thiD (pyridoxal kinase) in Staphylococcus aureus

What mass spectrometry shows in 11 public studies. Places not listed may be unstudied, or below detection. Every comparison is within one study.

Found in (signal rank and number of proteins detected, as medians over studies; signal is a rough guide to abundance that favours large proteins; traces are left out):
• cultured cells  no. 340 of 1400 (9 studies, middle half 310 to 400)

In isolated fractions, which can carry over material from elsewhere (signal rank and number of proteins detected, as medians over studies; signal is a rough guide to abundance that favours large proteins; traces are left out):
• cultured cells, culture medium  no. 380 of 1400 (1 study)

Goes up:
• Staphylococcus aureus USA300 Lac (JE2) cells; 6 µM L15 (5 h) vs DMSO: 1.7-fold (n=4)

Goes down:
• S. aureus Newman cultured in TSB; crizotinib (0.5x MIC, 2 h) vs untreated: 1.5-fold (n=3)
• secreted proteins from Staphylococcus aureus USA300 LAC cultures grown in TSB; 6 h vs 3 h of growth: 2.3-fold (n=4)
• Staphylococcus aureus JE2 (MRSA) cultures grown on agar; growth on bovine serum vs growth on BHI: 1.7-fold (n=5)

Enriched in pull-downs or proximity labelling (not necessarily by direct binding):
• probe-labelled Staphylococcus aureus USA300 cells, avidin pull-down; probe A-PM-P1 10 µM vs DMSO: 2.9-fold (n=4)
• probe-labelled Staphylococcus aureus USA300 cells, avidin pull-down; probe A-PM-P1 50 µM vs DMSO: 10-fold (n=4)
• probe-labelled Staphylococcus aureus USA300 cells, avidin pull-down; probe A-PM-P2 50 µM vs DMSO: 2.5-fold (n=4)
• probe-labelled Staphylococcus aureus USA300 cells, avidin pull-down; probe Cl-PM-P1 1 µM vs DMSO: 2.1-fold (n=4)
• probe-labelled Staphylococcus aureus USA300 cells, avidin pull-down; probe Cl-PM-P1 10 µM vs DMSO: 12-fold (n=4)